# At3g04600 Tryptophan--tRNA ligase, cytoplasmic, Arabidopsis thaliana

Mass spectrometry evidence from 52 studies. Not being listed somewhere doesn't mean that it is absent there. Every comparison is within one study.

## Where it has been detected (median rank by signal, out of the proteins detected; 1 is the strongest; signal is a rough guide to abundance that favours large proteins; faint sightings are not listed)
  embryo [no. 530 of 1900 (1 study)]
  mature pollen [no. 750 of 3700 (1 study)]
  root [no. 1200 of 5700 (6 studies, 890 to 1600)]
  seed [no. 1400 of 7800 (1 study)]
  leaf trichomes [no. 520 of 940 (1 study)]
  cell suspension culture [no. 1200 of 4800 (1 study)]
  leaf epidermis [no. 1100 of 3700 (1 study)]
  seedling [no. 1200 of 4200 (18 studies, middle half 1100 to 1500)]
  leaf [no. 1100 of 3000 (9 studies, middle half 880 to 1500)]
  cultured cells [no. 1300 of 3500 (3 studies, 920 to 1600)]
  whole plant [no. 1500 of 4600 (5 studies, 980 to 2900)]
  leaf epidermis (Arabidopsis thaliana with Fusarium graminearum) [no. 1500 of 3600 (1 study)]
  rosette [no. 1600 of 3800 (3 studies, 1500 to 2000)]
  shoot [no. 1800 of 4400 (5 studies, 1300 to 2100)]
  seedling (Arabidopsis thaliana with Actinacidiphila bryophytorum) [no. 1400 of 2400 (1 study)]
  seedling (Arabidopsis thaliana with Actinacidiphila cocklensis) [no. 1400 of 2400 (1 study)]
  dry seed [no. 1700 of 2800 (1 study)]

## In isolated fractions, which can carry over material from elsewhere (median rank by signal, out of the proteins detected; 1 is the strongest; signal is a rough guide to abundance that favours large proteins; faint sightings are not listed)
  seed, polysomes [no. 1300 of 6400 (1 study)]
  cell suspension culture, soluble fraction [no. 1300 of 6000 (1 study)]
  seed, monosomes [no. 1800 of 6300 (1 study)]

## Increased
  gun1-101 clpc1 double mutant (20 days) vs wild type (11 days) [seedlings of Arabidopsis thaliana Col-0]: 1.8× (n=3)

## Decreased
  imbibed (48 h) vs after-ripened seeds, monosomal fraction [seeds of Arabidopsis thaliana accession Cvi-0]: 1.7× (n=3)